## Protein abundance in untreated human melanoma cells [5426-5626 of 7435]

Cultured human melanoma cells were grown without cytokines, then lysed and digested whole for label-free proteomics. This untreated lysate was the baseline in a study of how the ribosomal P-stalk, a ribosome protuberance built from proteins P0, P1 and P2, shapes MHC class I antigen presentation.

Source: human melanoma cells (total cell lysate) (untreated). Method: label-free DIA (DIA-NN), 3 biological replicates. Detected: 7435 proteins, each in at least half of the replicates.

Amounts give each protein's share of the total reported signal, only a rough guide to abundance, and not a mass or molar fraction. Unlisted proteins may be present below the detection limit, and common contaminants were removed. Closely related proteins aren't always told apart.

TDP1 (Tyrosyl-DNA phosphodiesterase 1) [Q9NUW8] — 7.3 ppm
RAB4B (Ras-related protein Rab-4B) [P61018] — 7.2 ppm
FIZ1 (Flt3-interacting zinc finger protein 1) [Q96SL8] — 7.2 ppm
C14orf119 (Uncharacterized protein C14orf119) [Q9NWQ9] — 7.2 ppm, detected in 2 of 3
STXBP4 (Syntaxin-binding protein 4) [Q6ZWJ1] — 7.2 ppm
PRR14L (Protein PRR14L) [Q5THK1] — 7.2 ppm
GOLM2 (Protein GOLM2) [Q6P4E1] — 7.2 ppm
ZNF512 (Zinc finger protein 512) [Q96ME7] — 7.2 ppm
SGSM3 (Small G protein signaling modulator 3) [Q96HU1] — 7.2 ppm
AGGF1 (Angiogenic factor with G patch and FHA domains 1) [Q8N302] — 7.2 ppm
LDB1 (LIM domain-binding protein 1) [Q86U70] — 7.2 ppm
GADD45GIP1 (Large ribosomal subunit protein mL64) [Q8TAE8] — 7.2 ppm
RBL1 (Retinoblastoma-like protein 1) [P28749] — 7.2 ppm
RAPH1 (Ras-associated and pleckstrin homology domains-containing protein 1) [Q70E73] — 7.2 ppm
SIRT1 (NAD-dependent protein deacetylase sirtuin-1) [Q96EB6] — 7.2 ppm
SPIN1 (Spindlin-1) [Q9Y657] — 7.2 ppm
TNFRSF19 (Tumor necrosis factor receptor superfamily member 19) [Q9NS68] — 7.2 ppm
AKR1C3 (Aldo-keto reductase family 1 member C3) [P42330] — 7.2 ppm
UBXN4 (UBX domain-containing protein 4) [Q92575] — 7.2 ppm
STX10 (Syntaxin-10) [O60499] — 7.2 ppm
SENP5 (Sentrin-specific protease 5) [Q96HI0] — 7.2 ppm
ELF2 (ETS-related transcription factor Elf-2) [Q15723] — 7.2 ppm
FAM8A1 (Protein FAM8A1) [Q9UBU6] — 7.2 ppm
OAS1 (2'-5'-oligoadenylate synthase 1) [P00973] — 7.2 ppm
HMG20B (SWI/SNF-related matrix-associated actin-dependent regulator of chromatin subfamily E member 1-related) [Q9P0W2] — 7.1 ppm
ASDURF (ASNSD1 upstream open reading frame protein) [L0R819] — 7.1 ppm
TMOD2 (Tropomodulin-2) [Q9NZR1] — 7.1 ppm
SERPINA5 (Plasma serine protease inhibitor) [P05154] — 7.1 ppm
RRAS (Ras-related protein R-Ras) [P10301] — 7.1 ppm
GMNN (Geminin) [O75496] — 7.1 ppm
FBXL6 (F-box/LRR-repeat protein 6) [Q8N531] — 7.1 ppm
MRPL27 (Large ribosomal subunit protein bL27m) [Q9P0M9] — 7.1 ppm
CCNYL1 (Cyclin-Y-like protein 1) [Q8N7R7] — 7.1 ppm
RIOK2 (Serine/threonine-protein kinase RIO2) [Q9BVS4] — 7.1 ppm
GOLT1B (Vesicle transport protein GOT1B) [Q9Y3E0] — 7.1 ppm
FHIP1B (FHF complex subunit HOOK-interacting protein 1B) [Q8N612] — 7.1 ppm
DPY19L1 (Protein C-mannosyl-transferase DPY19L1) [Q2PZI1] — 7.1 ppm
AHCTF1 (Protein ELYS) [Q8WYP5] — 7.1 ppm
GOLPH3L (Golgi phosphoprotein 3-like) [Q9H4A5] — 7.1 ppm
MAPK9 (Mitogen-activated protein kinase 9) [P45984] — 7.1 ppm
LSAMP (Limbic system-associated membrane protein) [Q13449] — 7.1 ppm
DUSP10 (Dual specificity protein phosphatase 10) [Q9Y6W6] — 7.1 ppm
N4BP1 (NEDD4-binding protein 1) [O75113] — 7.1 ppm
AMOT (Angiomotin) [Q4VCS5] — 7.1 ppm
SLC25A1 (Tricarboxylate transport protein, mitochondrial) [P53007] — 7 ppm
DNAJC17 (DnaJ homolog subfamily C member 17) [Q9NVM6] — 7 ppm
BCL7B (B-cell CLL/lymphoma 7 protein family member B) [Q9BQE9] — 7 ppm
ZDHHC13 (Palmitoyltransferase ZDHHC13) [Q8IUH4] — 7 ppm
RAVER2 (Ribonucleoprotein PTB-binding 2) [Q9HCJ3] — 7 ppm
STBD1 (Starch-binding domain-containing protein 1) [O95210] — 7 ppm
ULK1 (Serine/threonine-protein kinase ULK1) [O75385] — 7 ppm
TANC2 (Protein TANC2) [Q9HCD6] — 7 ppm
BET1 (BET1 homolog) [O15155] — 7 ppm
PRPF40B (Pre-mRNA-processing factor 40 homolog B) [Q6NWY9] — 7 ppm
PIP4P1 (Type 1 phosphatidylinositol 4,5-bisphosphate 4-phosphatase) [Q86T03] — 7 ppm
IGF1R (Insulin-like growth factor 1 receptor) [P08069] — 7 ppm
IBA57 (Iron-sulfur cluster assembly factor IBA57, mitochondrial) [Q5T440] — 7 ppm
CXADR (Coxsackievirus and adenovirus receptor) [P78310] — 7 ppm
CRELD1 (Protein disulfide isomerase CRELD1) [Q96HD1] — 7 ppm
WFS1 (Wolframin) [O76024] — 7 ppm
TXNDC15 (Thioredoxin domain-containing protein 15) [Q96J42] — 7 ppm
TYW5 (tRNA wybutosine-synthesizing protein 5) [A2RUC4] — 7 ppm
CCNB1 (G2/mitotic-specific cyclin-B1) [P14635] — 7 ppm
PMS1 (PMS1 protein homolog 1) [P54277] — 7 ppm
PDZD11 (PDZ domain-containing protein 11) [Q5EBL8] — 7 ppm
KIN (DNA/RNA-binding protein KIN17) [O60870] — 7 ppm
ATAD1 (Outer mitochondrial transmembrane helix translocase) [Q8NBU5] — 7 ppm
B4GALT4 (Beta-1,4-galactosyltransferase 4) [O60513] — 7 ppm
CRAT (Carnitine O-acetyltransferase) [P43155] — 7 ppm
LMO3 (LIM domain only protein 3) [Q8TAP4] — 7 ppm
HELZ2 (3'-5' exoribonuclease HELZ2) [Q9BYK8] — 7 ppm, detected in 2 of 3
MRPS18B (Small ribosomal subunit protein mS40) [Q9Y676] — 7 ppm
SLC6A6 (Sodium- and chloride-dependent taurine transporter) [P31641] — 7 ppm
ARAP3 (Arf-GAP with Rho-GAP domain, ANK repeat and PH domain-containing protein 3) [Q8WWN8] — 7 ppm
GPX1 (Glutathione peroxidase 1) [P07203] — 7 ppm
SCAMP2 (Secretory carrier-associated membrane protein 2) [O15127] — 7 ppm
GOSR2 (Golgi SNAP receptor complex member 2) [O14653] — 7 ppm
SP1 (Transcription factor Sp1) [P08047] — 7 ppm
P2RX7 (P2X purinoceptor 7) [Q99572] — 7 ppm
ALKBH3 (Alpha-ketoglutarate-dependent dioxygenase alkB homolog 3) [Q96Q83] — 6.9 ppm
FAM76B (Protein FAM76B) [Q5HYJ3] — 6.9 ppm
FECH (Ferrochelatase, mitochondrial) [P22830] — 6.9 ppm
NAPRT (Nicotinate phosphoribosyltransferase) [Q6XQN6] — 6.9 ppm
FMNL3 (Formin-like protein 3) [Q8IVF7] — 6.9 ppm
HACD2 (Very-long-chain (3R)-3-hydroxyacyl-CoA dehydratase 2) [Q6Y1H2] — 6.9 ppm
TMEM208 (Transmembrane protein 208) [Q9BTX3] — 6.9 ppm, detected in 2 of 3
HIRA (Protein HIRA) [P54198] — 6.9 ppm
UBE2J2 (Ubiquitin-conjugating enzyme E2 J2) [Q8N2K1] — 6.9 ppm
POM121C (Nuclear envelope pore membrane protein POM 121C) [A8CG34] — 6.9 ppm
FHIT (Bis(5'-adenosyl)-triphosphatase) [P49789] — 6.9 ppm
SYNJ2BP (Synaptojanin-2-binding protein) [P57105] — 6.9 ppm
JUNB (Transcription factor JunB) [P17275] — 6.9 ppm
FBXL17 (F-box/LRR-repeat protein 17) [Q9UF56] — 6.9 ppm
PTCD1 (Pentatricopeptide repeat-containing protein 1, mitochondrial) [O75127] — 6.9 ppm
OSGEPL1 (tRNA N6-adenosine threonylcarbamoyltransferase, mitochondrial) [Q9H4B0] — 6.9 ppm
WRAP53 (Telomerase Cajal body protein 1) [Q9BUR4] — 6.9 ppm
DVL2 (Segment polarity protein dishevelled homolog DVL-2) [O14641] — 6.9 ppm
VMA21 (Vacuolar ATPase assembly integral membrane protein VMA21) [Q3ZAQ7] — 6.9 ppm
HLA-E (HLA class I histocompatibility antigen, alpha chain E) [P13747] — 6.9 ppm
SREBF2 (Sterol regulatory element-binding protein 2) [Q12772] — 6.9 ppm
ASXL2 (Putative Polycomb group protein ASXL2) [Q76L83] — 6.9 ppm
CGN (Cingulin) [Q9P2M7] — 6.8 ppm
C8orf33 (UPF0488 protein C8orf33) [Q9H7E9] — 6.8 ppm
RPP40 (Ribonuclease P protein subunit p40) [O75818] — 6.8 ppm
RSL24D1 (Probable ribosome biogenesis protein RLP24) [Q9UHA3] — 6.8 ppm, detected in 2 of 3
MICU1 (Calcium uptake protein 1, mitochondrial) [Q9BPX6] — 6.8 ppm
MECP2 (Methyl-CpG-binding protein 2) [P51608] — 6.8 ppm
CHCHD4 (Mitochondrial intermembrane space import and assembly protein 40) [Q8N4Q1] — 6.8 ppm
KCTD20 (BTB/POZ domain-containing protein KCTD20) [Q7Z5Y7] — 6.8 ppm
PICK1 (PRKCA-binding protein) [Q9NRD5] — 6.8 ppm
MRPL2 (Large ribosomal subunit protein uL2m) [Q5T653] — 6.8 ppm
CEP76 (Centrosomal protein of 76 kDa) [Q8TAP6] — 6.8 ppm
GPN3 (GPN-loop GTPase 3) [Q9UHW5] — 6.8 ppm
GLYR1 (Cytokine-like nuclear factor N-PAC) [Q49A26] — 6.8 ppm
OAS2 (2'-5'-oligoadenylate synthase 2) [P29728] — 6.8 ppm
R3HCC1 (R3H and coiled-coil domain-containing protein 1) [Q9Y3T6] — 6.8 ppm
TPK1 (Thiamine pyrophosphokinase 1) [Q9H3S4] — 6.8 ppm
DDX55 (ATP-dependent RNA helicase DDX55) [Q8NHQ9] — 6.8 ppm
FMC1 (Protein FMC1 homolog) [Q96HJ9] — 6.8 ppm
SH3RF1 (E3 ubiquitin-protein ligase SH3RF1) [Q7Z6J0] — 6.8 ppm
CTIF (CBP80/20-dependent translation initiation factor) [O43310] — 6.8 ppm
STARD3 (StAR-related lipid transfer protein 3) [Q14849] — 6.8 ppm
MPPED2 (Metallophosphoesterase MPPED2) [Q15777] — 6.8 ppm
MRTFA (Myocardin-related transcription factor A) [Q969V6] — 6.8 ppm
VGLL4 (Transcription cofactor vestigial-like protein 4) [Q14135] — 6.7 ppm
ZNF281 (Zinc finger protein 281) [Q9Y2X9] — 6.7 ppm
ELOVL1 (Very long chain fatty acid elongase 1) [Q9BW60] — 6.7 ppm
PTCD2 (Pentatricopeptide repeat-containing protein 2, mitochondrial) [Q8WV60] — 6.7 ppm
SMG6 (Telomerase-binding protein EST1A) [Q86US8] — 6.7 ppm
WDR20 (WD repeat-containing protein 20) [Q8TBZ3] — 6.7 ppm
CWC22 (Pre-mRNA-splicing factor CWC22 homolog) [Q9HCG8] — 6.7 ppm
TOPBP1 (DNA topoisomerase 2-binding protein 1) [Q92547] — 6.7 ppm
DGCR8 (Microprocessor complex subunit DGCR8) [Q8WYQ5] — 6.7 ppm
ARHGAP25 (Rho GTPase-activating protein 25) [P42331] — 6.7 ppm
GPSM1 (G-protein-signaling modulator 1) [Q86YR5] — 6.7 ppm
MAD2L1BP (MAD2L1-binding protein) [Q15013] — 6.7 ppm
RBSN (Rabenosyn-5) [Q9H1K0] — 6.7 ppm
PPFIBP2 (Liprin-beta-2) [Q8ND30] — 6.7 ppm
B4GALT7 (Beta-1,4-galactosyltransferase 7) [Q9UBV7] — 6.7 ppm
SPRY2 (Protein sprouty homolog 2) [O43597] — 6.7 ppm
ZNF460 (Zinc finger protein 460) [Q14592] — 6.7 ppm
RNF138 (E3 ubiquitin-protein ligase RNF138) [Q8WVD3] — 6.7 ppm
NFIB (Nuclear factor 1 B-type) [O00712] — 6.7 ppm
CANT1 (Soluble calcium-activated nucleotidase 1) [Q8WVQ1] — 6.7 ppm
ZMAT3 (Zinc finger matrin-type protein 3) [Q9HA38] — 6.7 ppm
DBT (Lipoamide acyltransferase component of branched-chain alpha-keto acid dehydrogenase complex, mitochondrial) [P11182] — 6.7 ppm
DET1 (DET1 homolog) [Q7L5Y6] — 6.7 ppm
TRPT1 (tRNA 2'-phosphotransferase 1) [Q86TN4] — 6.6 ppm
ALG3 (Dol-P-Man:Man(5)GlcNAc(2)-PP-Dol alpha-1,3-mannosyltransferase) [Q92685] — 6.6 ppm
DEF8 (Differentially expressed in FDCP 8 homolog) [Q6ZN54] — 6.6 ppm
SCML2 (Sex comb on midleg-like protein 2) [Q9UQR0] — 6.6 ppm
WWTR1 (WW domain-containing transcription regulator protein 1) [Q9GZV5] — 6.6 ppm
LIN54 (Protein lin-54 homolog) [Q6MZP7] — 6.6 ppm
MAU2 (MAU2 chromatid cohesion factor homolog) [Q9Y6X3] — 6.6 ppm
STAG1 (Cohesin subunit SA-1) [Q8WVM7] — 6.6 ppm
KRAS (GTPase KRas) [P01116] — 6.6 ppm
ABITRAM (Protein Abitram) [Q9NX38] — 6.6 ppm
DDR1 (Epithelial discoidin domain-containing receptor 1) [Q08345] — 6.6 ppm
PRKD3 (Serine/threonine-protein kinase D3) [O94806] — 6.6 ppm
NUF2 (Kinetochore protein Nuf2) [Q9BZD4] — 6.6 ppm
OS9 (Protein OS-9) [Q13438] — 6.6 ppm
ATAD3A (ATPase family AAA domain-containing protein 3A) [Q9NVI7] — 6.6 ppm
BTBD1 (BTB/POZ domain-containing protein 1) [Q9H0C5] — 6.6 ppm
SPC24 (Kinetochore protein Spc24) [Q8NBT2] — 6.6 ppm
TRAPPC14 (Trafficking protein particle complex subunit 14) [Q8WVR3] — 6.6 ppm
DCP2 (m7GpppN-mRNA hydrolase) [Q8IU60] — 6.6 ppm
FGGY (FGGY carbohydrate kinase domain-containing protein) [Q96C11] — 6.6 ppm
RBM6 (RNA-binding protein 6) [P78332] — 6.6 ppm
RXRG (Retinoic acid receptor RXR-gamma) [P48443] — 6.6 ppm
AP5M1 (AP-5 complex subunit mu-1) [Q9H0R1] — 6.6 ppm
CPM (Carboxypeptidase M) [P14384] — 6.6 ppm
PPP2R5B (Serine/threonine-protein phosphatase 2A 56 kDa regulatory subunit beta isoform) [Q15173] — 6.5 ppm
DAAM1 (Disheveled-associated activator of morphogenesis 1) [Q9Y4D1] — 6.5 ppm
COMMD1 (COMM domain-containing protein 1) [Q8N668] — 6.5 ppm
CSNK1G1/CSNK1G3 (Casein kinase I isoform gamma-1) [Q9HCP0] — 6.5 ppm
TAP2 (Antigen peptide transporter 2) [Q03519] — 6.5 ppm
KAT7 (Histone acetyltransferase KAT7) [O95251] — 6.5 ppm
USP28 (Ubiquitin carboxyl-terminal hydrolase 28) [Q96RU2] — 6.5 ppm
MARK3 (MAP/microtubule affinity-regulating kinase 3) [P27448] — 6.5 ppm
INIP (SOSS complex subunit C) [Q9NRY2] — 6.5 ppm
PRMT9 (Protein arginine N-methyltransferase 9) [Q6P2P2] — 6.5 ppm
PCCA (Propionyl-CoA carboxylase alpha chain, mitochondrial) [P05165] — 6.5 ppm
LCLAT1 (Lysocardiolipin acyltransferase 1) [Q6UWP7] — 6.5 ppm
CHD1 (Chromodomain-helicase-DNA-binding protein 1) [O14646] — 6.5 ppm
PLPP3 (Phospholipid phosphatase 3) [O14495] — 6.5 ppm
SNX15 (Sorting nexin-15) [Q9NRS6] — 6.5 ppm
IRAK1 (Interleukin-1 receptor-associated kinase 1) [P51617] — 6.5 ppm
DNAJC11 (DnaJ homolog subfamily C member 11) [Q9NVH1] — 6.5 ppm, detected in 2 of 3
SPPL2B (Signal peptide peptidase-like 2B) [Q8TCT7] — 6.5 ppm, detected in 2 of 3
VLDLR (Very low-density lipoprotein receptor) [P98155] — 6.5 ppm
URB1 (Nucleolar pre-ribosomal-associated protein 1) [O60287] — 6.5 ppm
SP2 (Transcription factor Sp2) [Q02086] — 6.5 ppm
NUSAP1 (Nucleolar and spindle-associated protein 1) [Q9BXS6] — 6.4 ppm
IRF9 (Interferon regulatory factor 9) [Q00978] — 6.4 ppm
FIG4 (Polyphosphoinositide phosphatase) [Q92562] — 6.4 ppm
ERGIC2 (Endoplasmic reticulum-Golgi intermediate compartment protein 2) [Q96RQ1] — 6.4 ppm
POLL (DNA polymerase lambda) [Q9UGP5] — 6.4 ppm
ABCD4 (Lysosomal cobalamin transporter ABCD4) [O14678] — 6.4 ppm
IGSF3 (Immunoglobulin superfamily member 3) [O75054] — 6.4 ppm
NEURL4 (Neuralized-like protein 4) [Q96JN8] — 6.4 ppm
PCOLCE (Procollagen C-endopeptidase enhancer 1) [Q15113] — 6.4 ppm